**Vicia costata proteins under 60% increased versus normal precipitation in a desert steppe**

Vicia costata is a perennial legume of the desert steppe. Field plots either received ambient rainfall or had it raised by 60%, simulating a wetter climate. Proteins from the plants were measured by label-free data-independent mass spectrometry. Identification relied mostly on sequences from related Vicia species such as faba bean.

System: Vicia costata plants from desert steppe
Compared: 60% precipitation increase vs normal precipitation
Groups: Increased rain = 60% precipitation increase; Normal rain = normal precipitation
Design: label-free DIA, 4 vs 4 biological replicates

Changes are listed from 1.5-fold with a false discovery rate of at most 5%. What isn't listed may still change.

Of 140 proteins tested, 2 were higher and 5 lower in “Increased rain” than in “Normal rain”.

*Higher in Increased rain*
Q8LLE6 (RNA-binding protein AKIP1) | 3×, 4/4 agree
KOR1 (Endoglucanase) | 1.6×, 4/4 agree

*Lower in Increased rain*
L7UP05 (Heat shock protein 17.9) | 5×, 4/4 agree
FKBP12 (Peptidyl-prolyl cis-trans isomerase FKBP12) | 1.8×, 4/4 agree
P53537 (Alpha-glucan phosphorylase, H isozyme) | 1.7×, 4/4 agree
CYP94A1 (Cytochrome P450 94A1) | 1.7×, 4/4 agree
ha5 (Plasma membrane ATPase) | 1.5×, 4/4 agree

The strongest drop under extra water is in the small heat-shock protein HSP17.9. This chaperone accumulates under heat and drought stress, so its fall fits plants that are less water-limited. Few proteins could be identified against the restricted Vicia sequence set, so this comparison covers only a small part of the proteome.